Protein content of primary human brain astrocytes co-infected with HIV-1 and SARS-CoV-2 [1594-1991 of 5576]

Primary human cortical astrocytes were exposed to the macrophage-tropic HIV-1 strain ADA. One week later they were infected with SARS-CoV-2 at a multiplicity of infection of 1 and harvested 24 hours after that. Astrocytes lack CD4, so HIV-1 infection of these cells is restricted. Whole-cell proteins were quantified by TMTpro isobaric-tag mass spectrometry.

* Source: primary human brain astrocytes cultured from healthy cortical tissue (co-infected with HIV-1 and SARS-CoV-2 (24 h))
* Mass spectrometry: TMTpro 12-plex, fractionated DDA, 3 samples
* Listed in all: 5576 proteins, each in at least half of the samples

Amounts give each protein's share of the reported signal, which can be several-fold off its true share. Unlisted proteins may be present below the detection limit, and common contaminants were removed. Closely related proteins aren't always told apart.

gene name	name	abundance (ppm)
DGKA	Diacylglycerol kinase alpha	110
MTX1	Metaxin-1	110
CACYBP	Calcyclin-binding protein	110
S100A6	Protein S100-A6	110
NDUFB4	NADH dehydrogenase [ubiquinone] 1 beta subcomplex subunit 4	110
PALS2	Protein PALS2	110
HLA-DPB1	HLA class II histocompatibility antigen, DP beta 1 chain	110
NDUFA13	NADH dehydrogenase [ubiquinone] 1 alpha subcomplex subunit 13	110
UBA6	Ubiquitin-like modifier-activating enzyme 6	110
GNA11	Guanine nucleotide-binding protein subunit alpha-11	110
CHCHD6	MICOS complex subunit MIC25	110
NUP54	Nucleoporin p54	110
MICAL2	[F-actin]-monooxygenase MICAL2	110
CDC73	Parafibromin	110
ARHGAP1	Rho GTPase-activating protein 1	110
PTGR1	Prostaglandin reductase 1	110
EIF3M	Eukaryotic translation initiation factor 3 subunit M	110
DNAJC1	DnaJ homolog subfamily C member 1	110
PDAP1	28 kDa heat- and acid-stable phosphoprotein	110
CEP170	Centrosomal protein of 170 kDa	110
ODR4	Protein odr-4 homolog	110
PAK2	Serine/threonine-protein kinase PAK 2	110
NIPSNAP2	Protein NipSnap homolog 2	110
PLGRKT	Plasminogen receptor (KT)	110
BMP1	Bone morphogenetic protein 1	110
ACOX3	Peroxisomal acyl-coenzyme A oxidase 3	110
EHD4	EH domain-containing protein 4	110
THOC2	THO complex subunit 2	110
SRSF11	Serine/arginine-rich splicing factor 11	110
CHERP	Calcium homeostasis endoplasmic reticulum protein	110
PSMB3	Proteasome subunit beta type-3	110
SGSH	N-sulphoglucosamine sulphohydrolase	110
APOE	Apolipoprotein E	110
ADPGK	ADP-dependent glucokinase	110
RBM17	Splicing factor 45	110
NADK2	NAD kinase 2, mitochondrial	110
ATP5ME	ATP synthase F(0) complex subunit e, mitochondrial	110
ATP6V1H	V-type proton ATPase subunit H	110
PDS5B	Sister chromatid cohesion protein PDS5 homolog B	110
SPCS3	Signal peptidase complex subunit 3	110
METAP1	Methionine aminopeptidase 1	110
S100A4	Protein S100-A4	110
MRPL39	Large ribosomal subunit protein mL39	110
SBDS	Ribosome maturation protein SBDS	110
COL4A1	Collagen alpha-1(IV) chain	110
PFKL	ATP-dependent 6-phosphofructokinase, liver type	110
TBL1XR1	F-box-like/WD repeat-containing protein TBL1XR1	110
MFSD10	Major facilitator superfamily domain-containing protein 10	110
TOP2A	DNA topoisomerase 2-alpha	110
HMGN3	High mobility group nucleosome-binding domain-containing protein 3	110
CTTNBP2NL	CTTNBP2 N-terminal-like protein	110
DARS2	Aspartate--tRNA ligase, mitochondrial	110
EIF5	Eukaryotic translation initiation factor 5	100
ETF1	Eukaryotic peptide chain release factor subunit 1	100
DAG1	Dystroglycan 1	100
MRPS2	Small ribosomal subunit protein uS2m	100
FAU	Ubiquitin-like FUBI-ribosomal protein eS30 fusion protein	100
ZRANB2	Zinc finger Ran-binding domain-containing protein 2	100
CNBP	CCHC-type zinc finger nucleic acid binding protein	100
PIGS	GPI-anchor transamidase component PIGS	100
TSG101	Tumor susceptibility gene 101 protein	100
DDX6	Probable ATP-dependent RNA helicase DDX6	100
UBA3	NEDD8-activating enzyme E1 catalytic subunit	100
FXR2	RNA-binding protein FXR2	100
FTO	Alpha-ketoglutarate-dependent dioxygenase FTO	100
RRP12	RRP12-like protein	100
CCN1	CCN family member 1	100
H1-1	Histone H1.1	100
RBM8A	RNA-binding protein 8A	100
MRPL28	Large ribosomal subunit protein bL28m	100
PHGDH	D-3-phosphoglycerate dehydrogenase	100
CRYAB	Alpha-crystallin B chain	100
ARHGEF2	Rho guanine nucleotide exchange factor 2	100
HLA-B	HLA class I histocompatibility antigen, B alpha chain	100
EMC8	ER membrane protein complex subunit 8	100
GBF1	Golgi-specific brefeldin A-resistance guanine nucleotide exchange factor 1	100
PAWR	PRKC apoptosis WT1 regulator protein	100
LSM4	U6 snRNA-associated Sm-like protein LSm4	100
PEX14	Peroxisomal membrane protein PEX14	100
ITGB4	Integrin beta-4	100
KHDRBS3	KH domain-containing, RNA-binding, signal transduction-associated protein 3	100
RNF40	E3 ubiquitin-protein ligase BRE1B	100
HSPA2	Heat shock-related 70 kDa protein 2	100
LPCAT2	Lysophosphatidylcholine acyltransferase 2	100
TIMM50	Mitochondrial import inner membrane translocase subunit TIM50	100
THOC1	THO complex subunit 1	100
SURF4	Surfeit locus protein 4	100
PTDSS2	Phosphatidylserine synthase 2	100
MRPL46	Large ribosomal subunit protein mL46	100
DDAH2	Putative hydrolase DDAH2	100
IPO7	Importin-7	100
GBE1	1,4-alpha-glucan-branching enzyme	100
PFKM	ATP-dependent 6-phosphofructokinase, muscle type	100
PRRC1	Protein PRRC1	100
MRE11	Double-strand break repair protein MRE11	100
ACOT13	Acyl-coenzyme A thioesterase 13	100
RBBP4	Histone-binding protein RBBP4	100
DDAH1	N(G),N(G)-dimethylarginine dimethylaminohydrolase 1	100
RSU1	Ras suppressor protein 1	100
RETSAT	All-trans-retinol 13,14-reductase	100
UBE2H	Ubiquitin-conjugating enzyme E2 H	100
CTBP1	C-terminal-binding protein 1	100
MRPL58	Large ribosomal subunit protein mL62	100
KPNA2	Importin subunit alpha-1	100
RNMT	mRNA cap guanine-N(7) methyltransferase	100
MAIP1	m-AAA protease-interacting protein 1, mitochondrial	100
MRPL45	Large ribosomal subunit protein mL45	100
PLXNA1	Plexin-A1	100
ANP32E	Acidic leucine-rich nuclear phosphoprotein 32 family member E	100
KDM1A	Lysine-specific histone demethylase 1A	100
CAPZA2	F-actin-capping protein subunit alpha-2	99
NCBP1	Nuclear cap-binding protein subunit 1	99
MFN2	Mitofusin-2	99
VBP1	Prefoldin subunit 3	99
CLCC1	Chloride channel CLIC-like protein 1	99
PEF1	Peflin	99
PTPRJ	Receptor-type tyrosine-protein phosphatase eta	99
LRRC47	Leucine-rich repeat-containing protein 47	99
FKBP1A	Peptidyl-prolyl cis-trans isomerase FKBP1A	99
ACTL6A	Actin-like protein 6A	99
TSPO	Translocator protein	99
TUBA4A	Tubulin alpha-4A chain	99
NDUFS7	NADH dehydrogenase [ubiquinone] iron-sulfur protein 7, mitochondrial	99
APOL2	Apolipoprotein L2	99
PLAA	Phospholipase A-2-activating protein	98
GSTM3	Glutathione S-transferase Mu 3	98
ARL8B	ADP-ribosylation factor-like protein 8B	98
ESD	S-formylglutathione hydrolase	98
PAPSS1	Bifunctional 3'-phosphoadenosine 5'-phosphosulfate synthase 1	98
PUM3	Pumilio homolog 3	98
NEMF	Ribosome quality control complex subunit NEMF	98
ARF6	ADP-ribosylation factor 6	98
RRAS2	Ras-related protein R-Ras2	98
RPS26	Small ribosomal subunit protein eS26	98
LMOD1	Leiomodin-1	97
FAM114A1	Protein NOXP20	97
FBLIM1	Filamin-binding LIM protein 1	97
BLMH	Bleomycin hydrolase	97
SCAMP3	Secretory carrier-associated membrane protein 3	97
TACO1	Translational activator of cytochrome c oxidase 1	97
EFHD2	EF-hand domain-containing protein D2	97
PRKRA	Interferon-inducible double-stranded RNA-dependent protein kinase activator A	97
PLXNB1	Plexin-B1	97
MRPL44	Large ribosomal subunit protein mL44	97
ERLEC1	Endoplasmic reticulum lectin 1	97
CISD2	CDGSH iron-sulfur domain-containing protein 2	97
CHTOP	Chromatin target of PRMT1 protein	96
NIPSNAP3A	Protein NipSnap homolog 3A	96
EPHB2	Ephrin type-B receptor 2	96
KIAA1217	Sickle tail protein homolog	96
ETFDH	Electron transfer flavoprotein-ubiquinone oxidoreductase, mitochondrial	96
SPECC1L	Cytospin-A	96
UCHL5	Ubiquitin carboxyl-terminal hydrolase isozyme L5	96
CBR1	Carbonyl reductase [NADPH] 1	96
FMR1	Fragile X messenger ribonucleoprotein 1	96
PLA2G15	Lysosomal phospholipase A and acyltransferase	96
TUBB4B	Tubulin beta-4B chain	96
POLDIP2	Polymerase delta-interacting protein 2	96
SEH1L	Nucleoporin SEH1	95
FOXK1	Forkhead box protein K1	95
REXO2	Oligoribonuclease, mitochondrial	95
DNAJC5	DnaJ homolog subfamily C member 5	95
SAFB2	Scaffold attachment factor B2	95
GUSB	Beta-glucuronidase	95
XPNPEP1	Xaa-Pro aminopeptidase 1	94
MFAP1	Microfibrillar-associated protein 1	94
B3GAT3	Galactosylgalactosylxylosylprotein 3-beta-glucuronosyltransferase 3	94
SNX1	Sorting nexin-1	94
USP10	Ubiquitin carboxyl-terminal hydrolase 10	94
APEH	Acylamino-acid-releasing enzyme	94
RHOT2	Mitochondrial Rho GTPase 2	94
H1-2	Histone H1.2	94
RBM12B	RNA-binding protein 12B	94
DHX29	ATP-dependent RNA helicase DHX29	94
GOPC	Golgi-associated PDZ and coiled-coil motif-containing protein	94
RBM15	RNA-binding protein 15	94
SPTBN2	Spectrin beta chain, non-erythrocytic 2	94
NDUFB9	NADH dehydrogenase [ubiquinone] 1 beta subcomplex subunit 9	93
PLAT	Tissue-type plasminogen activator	93
SDCBP	Syntenin-1	93
BZW2	eIF5-mimic protein 1	93
CD276	CD276 antigen	93
MYH14	Myosin-14	93
TES	Testin	93
TOMM40	Mitochondrial import receptor subunit TOM40 homolog	93
EIF3K	Eukaryotic translation initiation factor 3 subunit K	93
RALB	Ras-related protein Ral-B	93
MAD1L1	Mitotic spindle assembly checkpoint protein MAD1	93
ERH	Enhancer of rudimentary homolog	93
MRPL24	Large ribosomal subunit protein uL24m	93
SKIC8	Superkiller complex protein 8	93
MYO5A	Unconventional myosin-Va	93
RUSF1	RUS family member 1	92
SEC13	Protein SEC13 homolog	92
RAB23	Ras-related protein Rab-23	92
GLOD4	Glyoxalase domain-containing protein 4	92
SYMPK	Symplekin	92
CPSF1	Cleavage and polyadenylation specificity factor subunit 1	92
RHOC	Rho-related GTP-binding protein RhoC	92
TXLNA	Alpha-taxilin	92
SYNGR2	Synaptogyrin-2	92
CRK	Adapter molecule crk	92
PAM16	Mitochondrial import inner membrane translocase subunit TIM16	92
LARP7	La-related protein 7	92
DDX50	ATP-dependent RNA helicase DDX50	92
FADS2	Acyl-CoA 6-desaturase	92
SMS	Spermine synthase	92
SUSD2	Sushi domain-containing protein 2	92
GYS1	Glycogen [starch] synthase, muscle	92
TBRG4	FAST kinase domain-containing protein 4	91
DGLUCY	D-glutamate cyclase, mitochondrial	91
AK1	Adenylate kinase isoenzyme 1	91
RIGI	Antiviral innate immune response receptor RIG-I	91
CROCC2	Ciliary rootlet coiled-coil protein 2	91
SH3GLB1	Endophilin-B1	91
CARS2	Probable cysteine--tRNA ligase, mitochondrial	91
ENO2	Gamma-enolase	91
VWA8	von Willebrand factor A domain-containing protein 8	91
MYL9	Myosin regulatory light polypeptide 9	91
TCOF1	Treacle protein	91
BAG6	Large proline-rich protein BAG6	91
NIBAN1	Protein Niban 1	91
HSPA13	Heat shock 70 kDa protein 13	91
MRPS22	Small ribosomal subunit protein mS22	91
PFN2	Profilin-2	90
ZNF512	Zinc finger protein 512	90
SNX6	Sorting nexin-6	90
ATP2C1	Calcium-transporting ATPase type 2C member 1	90
SMARCE1	SWI/SNF-related matrix-associated actin-dependent regulator of chromatin subfamily E member 1	90
COL5A2	Collagen alpha-2(V) chain	90
HARS2	Histidine--tRNA ligase, mitochondrial	90
EIF3J	Eukaryotic translation initiation factor 3 subunit J	90
HINT1	Adenosine 5'-monophosphoramidase HINT1	90
KRR1	KRR1 small subunit processome component homolog	90
EMC10	ER membrane protein complex subunit 10	90
SNRNP40	U5 small nuclear ribonucleoprotein 40 kDa protein	89
PARP9	Protein mono-ADP-ribosyltransferase PARP9	89
CDH13	Cadherin-13	89
PDGFRB	Platelet-derived growth factor receptor beta	89
TOLLIP	Toll-interacting protein	89
MIX23	Protein MIX23	89
NCBP2	Nuclear cap-binding protein subunit 2	89
SH3PXD2B	SH3 and PX domain-containing protein 2B	89
SPRYD4	SPRY domain-containing protein 4	89
ACADSB	Short/branched chain specific acyl-CoA dehydrogenase, mitochondrial	89
MAN2B2	Epididymis-specific alpha-mannosidase	89
EBNA1BP2	Probable rRNA-processing protein EBP2	89
PCBP2	Poly(rC)-binding protein 2	89
MRPS7	Small ribosomal subunit protein uS7m	89
THOP1	Thimet oligopeptidase	89
GMFB	Glia maturation factor beta	89
SDF2L1	Stromal cell-derived factor 2-like protein 1	89
SUGT1	Protein SGT1 homolog	89
AP3D1	AP-3 complex subunit delta-1	88
SARNP	SAP domain-containing ribonucleoprotein	88
MRPS5	Small ribosomal subunit protein uS5m	88
FAM50A	Protein FAM50A	88
DYNC1I2	Cytoplasmic dynein 1 intermediate chain 2	88
NDUFS6	NADH dehydrogenase [ubiquinone] iron-sulfur protein 6, mitochondrial	88
SELENOF	Selenoprotein F	88
OXA1L	Mitochondrial inner membrane protein OXA1L	88
ARF4	ADP-ribosylation factor 4	88
GPS1	COP9 signalosome complex subunit 1	88
ADD1	Alpha-adducin	87
OAS2	2'-5'-oligoadenylate synthase 2	87
SLFN5	Schlafen family member 5	87
MRPS9	Small ribosomal subunit protein uS9m	87
PPP1CA	Serine/threonine-protein phosphatase PP1-alpha catalytic subunit	87
IL6ST	Interleukin-6 receptor subunit beta	87
NDUFAF4	NADH dehydrogenase [ubiquinone] 1 alpha subcomplex assembly factor 4	87
UQCC2	Ubiquinol-cytochrome c reductase complex assembly factor 2	87
DDX27	Probable ATP-dependent RNA helicase DDX27	87
COX7A2L	Cytochrome c oxidase subunit 7A2-like, mitochondrial	87
GPX4	Phospholipid hydroperoxide glutathione peroxidase GPX4	87
GRIPAP1	GRIP1-associated protein 1	87
TMEM245	Transmembrane protein 245	87
ACO1	Cytoplasmic aconitate hydratase	87
CMAS	N-acylneuraminate cytidylyltransferase	87
ITPR3	Inositol 1,4,5-trisphosphate-gated calcium channel ITPR3	87
CAB39	Calcium-binding protein 39	87
ITPA	Inosine triphosphate pyrophosphatase	87
RAC1	Ras-related C3 botulinum toxin substrate 1	87
NUDT5	ADP-sugar pyrophosphatase	87
SPART	Spartin	87
GPC1	Glypican-1	87
CLPB	Mitochondrial disaggregase	87
OTUB1	Ubiquitin thioesterase OTUB1	87
MYH16	Putative uncharacterized protein MYH16	87
BCL2L13	Bcl-2-like protein 13	86
RTN3	Reticulon-3	86
ABCF2	ATP-binding cassette sub-family F member 2	86
PDPR	Pyruvate dehydrogenase phosphatase regulatory subunit, mitochondrial	86
RHOT1	Mitochondrial Rho GTPase 1	86
PPP2R2A	Serine/threonine-protein phosphatase 2A 55 kDa regulatory subunit B alpha isoform	86
AKAP8L	A-kinase anchor protein 8-like	86
SLMAP	Sarcolemmal membrane-associated protein	86
TP53I3	Quinone oxidoreductase PIG3	86
HMGA2	High mobility group protein HMGI-C	86
UBE2L3	Ubiquitin-conjugating enzyme E2 L3	86
CTR9	RNA polymerase-associated protein CTR9 homolog	85
COPS6	COP9 signalosome complex subunit 6	85
IGFBP2	Insulin-like growth factor-binding protein 2	85
SNX3	Sorting nexin-3	85
BLVRA	Biliverdin reductase A	85
GNG12	Guanine nucleotide-binding protein G(I)/G(S)/G(O) subunit gamma-12	85
TCIRG1	V-type proton ATPase 116 kDa subunit a 3	85
HMGN4	High mobility group nucleosome-binding domain-containing protein 4	85
CSNK2A2	Casein kinase II subunit alpha'	84
NUP43	Nucleoporin Nup43	84
CD2AP	CD2-associated protein	84
RSF1	Remodeling and spacing factor 1	84
TMEM30A	Cell cycle control protein 50A	84
VAMP7	Vesicle-associated membrane protein 7	84
PGLS	6-phosphogluconolactonase	84
KANK2	KN motif and ankyrin repeat domain-containing protein 2	84
MRPS34	Small ribosomal subunit protein mS34	84
CMPK1	UMP-CMP kinase	84
RBP1	Retinol-binding protein 1	84
MYH11	Myosin-11	84
PLAU	Urokinase-type plasminogen activator	84
S100A8	Protein S100-A8	84
H2BC20P	Putative histone H2B type 2-C	84
TOR1AIP2	Torsin-1A-interacting protein 2	83
LMF2	Lipase maturation factor 2	83
ACADL	Long-chain specific acyl-CoA dehydrogenase, mitochondrial	83
ECI2	Enoyl-CoA delta isomerase 2	83
UBE3A	Ubiquitin-protein ligase E3A	83
RRM1	Ribonucleoside-diphosphate reductase large subunit	83
ATP6V1D	V-type proton ATPase subunit D	83
HAT1	Histone acetyltransferase type B catalytic subunit	83
LPCAT1	Lysophosphatidylcholine acyltransferase 1	83
UBLCP1	Ubiquitin-like domain-containing CTD phosphatase 1	83
USP39	Ubiquitin carboxyl-terminal hydrolase 39	83
HEXIM1	Protein HEXIM1	83
TMEM106B	Transmembrane protein 106B	83
MRPL19	Large ribosomal subunit protein bL19m	82
RAB3GAP2	Rab3 GTPase-activating protein non-catalytic subunit	82
SRRM1	Serine/arginine repetitive matrix protein 1	82
H2AC21	Histone H2A type 2-B	82
EPPK1	Epiplakin	82
TRNT1	CCA tRNA nucleotidyltransferase 1, mitochondrial	82
RBM26	RNA-binding protein 26	82
HLA-H	Putative HLA class I histocompatibility antigen, alpha chain H	82
BET1	BET1 homolog	82
TTC13	Tetratricopeptide repeat protein 13	82
RAB8B	Ras-related protein Rab-8B	82
IDH3B	Isocitrate dehydrogenase [NAD] subunit beta, mitochondrial	82
CUL2	Cullin-2	82
BCAM	Basal cell adhesion molecule	82
SIAE	Sialate O-acetylesterase	81
DIS3	Exosome complex exonuclease RRP44	81
SCCPDH	Saccharopine dehydrogenase-like oxidoreductase	81
MANBA	Beta-mannosidase	81
COL11A1	Collagen alpha-1(XI) chain	81
RAB31	Ras-related protein Rab-31	81
CCDC124	Coiled-coil domain-containing protein 124	81
PPP1R18	Phostensin	81
PHF6	PHD finger protein 6	81
ZW10	Centromere/kinetochore protein zw10 homolog	81
THUMPD1	THUMP domain-containing protein 1	80
COX7A2	Cytochrome c oxidase subunit 7A2, mitochondrial	80
NDUFB3	NADH dehydrogenase [ubiquinone] 1 beta subcomplex subunit 3	80
TRAPPC9	Trafficking protein particle complex subunit 9	80
MXRA8	Matrix remodeling-associated protein 8	80
SCYL1	N-terminal kinase-like protein	80
ABHD11	sn-1-specific diacylglycerol lipase ABHD11	80
KDSR	3-ketodihydrosphingosine reductase	80
NHERF1	Na(+)/H(+) exchange regulatory cofactor NHE-RF1	80
RRP9	U3 small nucleolar RNA-interacting protein 2	80
PITPNA	Phosphatidylinositol transfer protein alpha isoform	80
DDX24	ATP-dependent RNA helicase DDX24	80
UFSP2	Ufm1-specific protease 2	80
BPHL	Serine hydrolase BPHL	80
STXBP1	Syntaxin-binding protein 1	79
NUP160	Nuclear pore complex protein Nup160	79
CNPY4	Protein canopy homolog 4	79
PPP1R10	Serine/threonine-protein phosphatase 1 regulatory subunit 10	79
VPS26A	Vacuolar protein sorting-associated protein 26A	79
CUL5	Cullin-5	79
MRPL13	Large ribosomal subunit protein uL13m	79
STRN3	Striatin-3	79
PES1	Pescadillo homolog	79
GNL3	Guanine nucleotide-binding protein-like 3	79
SLC16A1	Monocarboxylate transporter 1	79
RANBP1	Ran-specific GTPase-activating protein	79
SMPD1	Sphingomyelin phosphodiesterase	78
SYNPO	Synaptopodin	78
DUT	Deoxyuridine 5'-triphosphate nucleotidohydrolase, mitochondrial	78
HSPA12A	Heat shock 70 kDa protein 12A	78
RRAGC	Ras-related GTP-binding protein C	78
SEC61G	Protein transport protein Sec61 subunit gamma	78
SEC24C	Protein transport protein Sec24C	78
GPC6	Glypican-6	78
EIF4A2	Eukaryotic initiation factor 4A-II	78
COL14A1	Collagen alpha-1(XIV) chain	78
MICU1	Calcium uptake protein 1, mitochondrial	78
MRPL9	Large ribosomal subunit protein bL9m	78
DNMT1	DNA (cytosine-5)-methyltransferase 1	78